**Chlamydomonas reinhardtii TOM40, 40 kDa translocon at mitochondrial outer envelope membrane___(1 of 1) K11518 - mitochondrial import receptor subunit TOM40 (TOM40)**

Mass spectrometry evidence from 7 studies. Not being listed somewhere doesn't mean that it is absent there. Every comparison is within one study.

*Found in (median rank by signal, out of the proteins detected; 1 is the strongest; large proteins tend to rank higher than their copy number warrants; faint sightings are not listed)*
cultured cells: no. 730 of 2400 (6 studies, 700 to 810)

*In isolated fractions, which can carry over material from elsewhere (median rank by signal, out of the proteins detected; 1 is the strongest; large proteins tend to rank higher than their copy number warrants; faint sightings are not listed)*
cultured cells, mitochondria: no. 160 of 600 (1 study)
cultured cells, thylakoid membranes: no. 250 of 1300 (1 study)